**Oxidized phospholipids in human MDA-MB-231 breast cancer cells after 6 h of 1 µM RSL3**

RSL3 covalently inhibits glutathione peroxidase 4 (GPX4), the main defence against peroxidation of membrane phospholipids; its loss sensitizes cells to ferroptosis. MDA-MB-231 breast cancer cells, which are ZEB1-high and mesenchymal, were exposed to RSL3 or vehicle for 6 hours. Oxidized PE, PC and PI species containing arachidonate or adrenate were then quantified by targeted mass spectrometry.

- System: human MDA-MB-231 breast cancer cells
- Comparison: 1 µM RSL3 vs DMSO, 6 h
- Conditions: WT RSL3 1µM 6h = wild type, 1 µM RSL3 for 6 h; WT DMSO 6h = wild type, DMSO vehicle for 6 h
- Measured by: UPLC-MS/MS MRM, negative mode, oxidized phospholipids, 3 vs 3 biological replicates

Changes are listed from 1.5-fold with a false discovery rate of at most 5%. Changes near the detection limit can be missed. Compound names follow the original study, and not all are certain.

Of 24 compounds tested, 7 were higher and none lower in “WT RSL3 1µM 6h” than in “WT DMSO 6h”.

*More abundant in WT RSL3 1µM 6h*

| Metabolite | Fold change |
| --- | --- |
| PE 18:0/22:4;O3 (tentative) | 11x |
| PE 18:1/20:4;O3 | 8.1x |
| PC 16:0/20:4;O3 | 5.5x |
| PE 18:0/20:4;O3 | 5.5x |
| PE 16:0/20:4;O3 | 5.2x |
| PE 16:0/22:4;O3 (tentative) | 5x |
| PE 18:0/22:4;O2 (tentative) | 2.5x |

Seven species rose significantly, and all but one carry three added oxygens on a 20:4 or 22:4 chain, mostly in PE. The adrenate-containing species are tentatively assigned.